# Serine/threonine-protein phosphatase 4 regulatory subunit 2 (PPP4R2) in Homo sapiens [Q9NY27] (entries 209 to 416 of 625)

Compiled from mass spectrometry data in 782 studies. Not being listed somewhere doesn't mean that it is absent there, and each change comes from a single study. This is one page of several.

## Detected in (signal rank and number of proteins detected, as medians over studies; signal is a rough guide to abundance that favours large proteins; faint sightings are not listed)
- glioblastoma cells — #2700 of 7200 (3 studies, 2400 to 5000)
- peripheral blood AML blasts — #2400 of 5500 (1 study)
- MDA-MB-231 cells — #2200 of 5000 (28 studies, middle half 1900 to 3000)
- NCI-H1568 cells — #2700 of 7200 (1 study)
- SD-1 cells — #2400 of 5700 (1 study)
- monocytes — #2000 of 3900 (1 study)
- DAOY cells — #2500 of 5900 (2 studies, 2400 to 2500)
- OECM-1 cells — #2600 of 6700 (1 study)
- BT-549 cells — #2700 of 7000 (3 studies, 2100 to 2900)
- hTERT RPE-1 cells — #2800 of 7800 (2 studies, 2800 to 2900)
- HFFF-TERT fibroblasts — #2700 of 6900 (2 studies, 2200 to 3100)
- Flp-In T-REx 293 cells — #2900 of 8300 (1 study)
- HFFF-TERT fibroblasts (Homo sapiens with Vaccinia virus) — #2700 of 6900 (2 studies, 2200 to 3200)
- PLB-985 cells — #2500 of 5900 (1 study)
- HaCaT cells (Homo sapiens with Human alphaherpesvirus 1) — #2600 of 6600 (1 study)
- SW1990 cells — #2700 of 7000 (1 study)
- COR-L24 cells — #3000 of 8500 (1 study)
- SKM-1 cells — #2500 of 6000 (1 study)
- lentoid bodies — #3100 of 8700 (1 study)
- pericytes (Homo sapiens with Severe acute respiratory syndrome coronavirus 2) — #2600 of 6500 (1 study)
- 22Rv1 cells — #2400 of 5200 (7 studies, 1600 to 3800)
- spleen — #1900 of 3200 (1 study)
- colorectal cancer organoids — #2600 of 6300 (2 studies, 2200 to 3100)
- SK-N-SH cells (Homo sapiens with Severe acute respiratory syndrome coronavirus 2) — #2200 of 4600 (1 study)
- HEL92.1.7 cells — #2500 of 5800 (1 study)
- CD8+ T cells — #1800 of 2900 (1 study)
- A549 cells (Homo sapiens with Severe acute respiratory syndrome coronavirus 2) — #2200 of 4500 (3 studies, 860 to 3200)
- NB1 cells — #3000 of 8300 (2 studies, 2100 to 4000)
- chronic lymphocytic leukemia cells — #2100 of 4000 (2 studies, 1700 to 2500)
- cultured cancer cells — #3000 of 8300 (1 study)
- HUVEC-CS cells — #2600 of 5900 (1 study)
- DKFZ-BT66 cells — #2500 of 5700 (1 study)
- SNU-423 cells — #2700 of 6600 (1 study)
- MM.1S cells — #2600 of 5900 (7 studies, 1800 to 3800)
- low-grade serous ovarian carcinoma cell lines — #2500 of 5500 (1 study)
- urothelial tumor cells — #2000 of 3700 (1 study)
- hCMEC/D3 cells — #2500 of 5500 (2 studies, 1400 to 3600)
- HEK293T cells (Homo sapiens with Severe acute respiratory syndrome coronavirus 2) — #2400 of 5200 (1 study)
- meibomian gland carcinoma cells — #2100 of 3800 (1 study)
- tumor pericytes — #2500 of 5600 (1 study)
- A375R cells — #2500 of 5600 (1 study)
- A375 cells — #2600 of 6000 (11 studies, middle half 2300 to 2800)
- lung tumor — #2700 of 6600 (3 studies, 2000 to 4800)
- naive T cells — #2500 of 5400 (1 study)
- Merkel cell carcinoma xenograft tumor (Homo sapiens with Mus musculus) — #3500 of 11000 (1 study)
- MIA PaCa-2 cells — #2600 of 6100 (9 studies, middle half 2300 to 3300)
- testis — #2600 of 5700 (1 study)
- pericytes (Homo sapiens with Human immunodeficiency virus 1 with Severe acute respiratory syndrome coronavirus 2) — #2700 of 6500 (1 study)
- gastric cancer cell lines — #2900 of 7500 (1 study)
- ACH-3P cells — #1700 of 2600 (1 study)
- HaCaT cells — #3000 of 7500 (4 studies, 2200 to 4900)
- Calu-3 cells (Homo sapiens with Severe acute respiratory syndrome coronavirus 2) — #2900 of 7400 (3 studies, 2900 to 3000)
- SK-N-BE(2)-C cells — #2300 of 4700 (1 study)
- A549 cells (Homo sapiens with Influenza A virus) — #2900 of 7100 (4 studies, 2200 to 4500)
- MD55A3 cells — #3000 of 7700 (1 study)
- iPSC-derived midbrain progenitor cells — #2800 of 6700 (1 study)
- PNT1A cells — #2500 of 5300 (1 study)
- hematopoietic stem cells — #2000 of 3500 (1 study)
- melanoma cells — #3000 of 7400 (1 study)
- BJ-5ta cells — #2800 of 6400 (1 study)
- SKOV3-IP1 cells — #2700 of 6300 (1 study)
- memory T cells — #2600 of 5500 (1 study)
- HFFF2 cells — #2800 of 6700 (1 study)
- RERF-LC-KJ cells — #2000 of 3300 (1 study)
- RPTEC/TERT1 cells — #1800 of 2700 (1 study)
- AC16 cells (Homo sapiens with Severe acute respiratory syndrome coronavirus 2) — #2300 of 4400 (1 study)
- HT-1080 cells — #2500 of 5000 (5 studies, 1700 to 2800)
- HPDE cells — #1800 of 2500 (1 study)
- lung — #3300 of 8800 (3 studies, 2900 to 4300)
- BE(2)-C cells — #2600 of 5400 (2 studies, 1900 to 3300)
- HPAF-II cells — #2200 of 3800 (2 studies, 1800 to 2500)
- U-87 MG cells — #3100 of 7900 (2 studies, 2600 to 3600)
- A431 cells — #3100 of 8000 (2 studies, 2400 to 3900)
- SK-N-SH cells (Homo sapiens with West Nile virus) — #2000 of 3200 (1 study)
- MAST109 cells — #3300 of 8700 (1 study)
- teratoma — #2100 of 3400 (1 study)
- Mast97 cells — #3300 of 8700 (1 study)
- HL-60 cells — #2600 of 5500 (4 studies, 1600 to 3600)
- pancreatic stellate cells — #2300 of 4200 (1 study)
- trophectoderm stem cells — #1900 of 3000 (1 study)
- kidney tubular epithelial cells — #3400 of 9200 (1 study)
- LNCaP AI cells — #2900 of 6700 (1 study)
- HBEC3-KT cells — #2400 of 4600 (1 study)
- MFM223 and MDA-MB-231 cells — #3000 of 6900 (1 study)
- JSQ-3 cells — #2000 of 3300 (1 study)
- fibroblasts (Homo sapiens with human cytomegalovirus) — #2900 of 6600 (1 study)
- brain organoids (Homo sapiens with Oropouche virus) — #2600 of 5200 (1 study)
- brainstem organoids — #2000 of 3000 (1 study)
- iPSC-derived myoblasts — #2700 of 5700 (1 study)
- astrocytes (Homo sapiens with Human immunodeficiency virus 1 with Severe acute respiratory syndrome coronavirus 2) — #2700 of 5600 (1 study)
- Huh7 cells (Homo sapiens with Severe acute respiratory syndrome coronavirus 2) — #2800 of 5900 (2 studies, 1900 to 3600)
- mesenchymal stem cells — #3000 of 6900 (2 studies, 2800 to 3200)
- neutrophils — #2200 of 3800 (2 studies, 1400 to 3000)
- HUVEC — #3100 of 7500 (4 studies, 2600 to 4900)
- HSMM-C3 cells — #2300 of 4100 (1 study)
- colon — #2700 of 5800 (2 studies, 2700 to 2800)
- HepG2 cells — #3000 of 7000 (16 studies, middle half 2500 to 3300)
- 293T cells (Homo sapiens with Severe acute respiratory syndrome coronavirus 2) — #3100 of 7600 (1 study)
- SCC61 cells — #2100 of 3300 (1 study)
- pancreatic neuroendocrine neoplasm — #3000 of 7000 (1 study)
- iPSC-derived endothelial cells — #3000 of 6700 (1 study)
- GAMG cells — #3000 of 7000 (2 studies, 2900 to 3200)
- U251 cells — #3000 of 6600 (2 studies, 2900 to 3000)
- A549 cells (Homo sapiens with Influenza B virus) — #2700 of 5300 (1 study)
- SaOS-2 cells — #3100 of 7000 (1 study)
- Huh7 xenograft tumor (Homo sapiens with Mus musculus) — #2400 of 4400 (1 study)
- A2780 cells — #3100 of 7300 (3 studies, 2200 to 4700)
- pancreatic cancer cells — #3100 of 7000 (2 studies, 2900 to 3300)
- NCI-H838 cells — #2100 of 3100 (1 study)
- Calu-3 cells — #3200 of 7400 (2 studies, 3000 to 3400)
- Capan-2 cells — #2200 of 3700 (2 studies, 1500 to 3000)
- ovarian tumor — #3200 of 7300 (3 studies, 3100 to 3800)
- PSN1 cells — #3500 of 8900 (1 study)
- peripheral blood leukemia cells — #2800 of 5600 (3 studies, 2200 to 2800)
- osteosarcoma cells — #3100 of 7100 (1 study)
- retinal pigment epithelium — #3100 of 7100 (1 study)
- SK-N-SH cells — #2100 of 3300 (1 study)
- AML cells — #2800 of 5800 (4 studies, 1900 to 3400)
- 293T cells — #3200 of 7600 (1 study)
- imBMEP-A cells — #2200 of 3500 (1 study)
- giant cell tumor of bone cells — #3100 of 7000 (1 study)
- A-498 cells — #3200 of 7400 (1 study)
- SeAx cells — #2200 of 3500 (1 study)
- AML blasts — #2800 of 5800 (2 studies, 2500 to 3100)
- lung adenocarcinoma cells — #3100 of 7100 (2 studies, 2500 to 3700)
- iPSC-derived microglia — #3000 of 6500 (1 study)
- WaGa cells (Homo sapiens with Merkel cell polyomavirus) — #2400 of 4200 (1 study)
- SNU-387 cells — #3000 of 6300 (2 studies, 2000 to 3900)
- SCC13 cells — #2500 of 4400 (1 study)
- NCI-H2030 cells — #2800 of 5600 (2 studies, 2500 to 3100)
- SK-N-SH cells (Homo sapiens with Japanese encephalitis virus) — #2100 of 3200 (1 study)
- ARPE-19 cells — #3400 of 8300 (1 study)
- Caco-2 cells (Homo sapiens with Severe acute respiratory syndrome coronavirus 2) — #2700 of 5100 (4 studies, 2000 to 3000)
- Expi293F cells — #2200 of 3400 (1 study)
- peripheral blood mononuclear cells — #2900 of 6100 (4 studies, 1500 to 3300)
- pericytes — #3000 of 6500 (1 study)
- OMM2.5 cells — #2200 of 3400 (1 study)
- THP-1 cells (Homo sapiens with Mycobacterium marinum) — #2100 of 3100 (1 study)
- conventional CD4+ T cells — #2100 of 3000 (1 study)
- EA.hy926 cells — #3400 of 7900 (2 studies, 2200 to 4500)
- T2 cells — #2600 of 4700 (1 study)
- Hep3B2.1-7 cells — #3100 of 6600 (1 study)
- KMS-34 cells — #2600 of 4700 (1 study)
- trophoblast stem cells — #2800 of 5200 (2 studies, 2100 to 3400)
- Caco-2 cells — #2800 of 5200 (5 studies, 2000 to 3300)
- RCC4 cells — #3000 of 6300 (1 study)
- THP-1 macrophages — #2800 of 5200 (4 studies, 2300 to 3500)
- A673 cells — #2900 of 5900 (2 studies, 2200 to 3700)
- CaOV3 cells — #2700 of 5000 (1 study)
- blood neutrophils — #2700 of 5000 (1 study)
- PeTa cells — #2300 of 3700 (1 study)
- OMM2.3 cells — #2200 of 3300 (1 study)
- CD34+ bone marrow cells — #2500 of 4100 (1 study)
- NT2-D1 cells — #2700 of 4800 (1 study)
- bronchial epithelial cells — #2600 of 4600 (2 studies, 2100 to 3100)
- OVCAR-3 cells — #3600 of 8700 (2 studies, 3000 to 4200)
- K562 cells — #3100 of 6200 (17 studies, middle half 2200 to 3400)
- IMR-32 cells — #2200 of 3200 (1 study)
- OV81.2 cells — #3300 of 7200 (1 study)
- aortic endothelial cells — #3600 of 8600 (1 study)
- colon mucosa — #2500 of 4200 (1 study)
- Hs 578T cells — #2900 of 5500 (1 study)
- AC16 cells — #3200 of 6500 (2 studies, 2800 to 3500)
- astrocytes (Homo sapiens with Severe acute respiratory syndrome coronavirus 2) — #2900 of 5600 (1 study)
- kidney organoids — #2400 of 3800 (2 studies, 2100 to 2800)
- lung microvascular endothelial cells — #2700 of 4600 (1 study)
- NBL-S cells — #2500 of 3900 (1 study)
- MNT-1 cells — #3000 of 5800 (2 studies, 2400 to 3600)
- colorectal tumor — #4000 of 10000 (1 study)
- SK-MEL-147 cells — #3600 of 8000 (1 study)
- ACHN cells — #2300 of 3400 (1 study)
- midbrain organoids — #3200 of 6300 (1 study)
- iPS cells — #3400 of 7100 (2 studies, 2600 to 4100)
- DU145 cells — #3200 of 6200 (2 studies, 3100 to 3200)
- brain endothelial cells — #3700 of 8500 (1 study)
- KCNR cells — #3700 of 8700 (1 study)
- Huh1 cells — #3100 of 5900 (2 studies, 2400 to 3800)
- monocyte-derived mature dendritic cells — #2500 of 3900 (1 study)
- Huh7 cells — #3400 of 7400 (9 studies, middle half 3100 to 3700)
- HPNE cells — #2800 of 4900 (1 study)
- jejunal enterocytes — #3200 of 6200 (1 study)
- NCI-H1975 cells — #3000 of 5500 (2 studies, 1800 to 4100)
- mature monocyte-derived dendritic cells (Homo sapiens with human herpesvirus 2) — #2500 of 3800 (1 study)
- endothelial colony forming cells — #3700 of 8300 (1 study)
- N/TERT-1 keratinocytes — #3400 of 6900 (1 study)
- bone marrow plasma cells — #2900 of 4900 (2 studies, 2200 to 3500)
- monocyte-derived macrophages — #3200 of 6300 (2 studies, 2800 to 3700)
- pancreatic tumor — #3700 of 8200 (2 studies, 3100 to 4300)
- renal proximal tubular epithelial cells — #3600 of 7500 (1 study)
- renal proximal tubular epithelial cells (Homo sapiens with BK polyomavirus) — #3600 of 7500 (1 study)
- LX-2 cells — #3500 of 7300 (2 studies, 3000 to 4000)
- N/TERT keratinocytes — #2800 of 4700 (1 study)
- iPSC-derived macrophages — #3500 of 7200 (2 studies, 3000 to 4100)
- monocyte-derived mature dendritic cells (Homo sapiens with Human alphaherpesvirus 2) — #2600 of 3900 (1 study)
- lung endothelial cells — #3800 of 8500 (1 study)
- umbilical vein endothelial cells — #3200 of 5900 (2 studies, 2800 to 3500)
- LNCaP cells — #3300 of 6300 (5 studies, 1500 to 4400)
- mature monocyte-derived dendritic cells (Homo sapiens with human herpesvirus 1) — #2600 of 3800 (1 study)
- kidney endothelial cells — #3800 of 8500 (1 study)
- medulloblastoma — #3700 of 7700 (2 studies, 2500 to 4800)
- TT cells — #3800 of 8100 (1 study)
- cardiac endothelial cells — #3800 of 8400 (1 study)
- MUTZ-3 cells — #2700 of 4200 (1 study)
- iPSC-derived dopaminergic neurons — #3900 of 8800 (1 study)
- mature monocyte-derived dendritic cells — #2600 of 3800 (1 study)
- urothelial cells (Homo sapiens with BK polyomavirus) — #3600 of 7500 (1 study)
- iPSC-derived cardiomyocyte differentiation culture — #2800 of 4400 (1 study)
- dermal fibroblasts — #3200 of 5900 (5 studies, 2600 to 4900)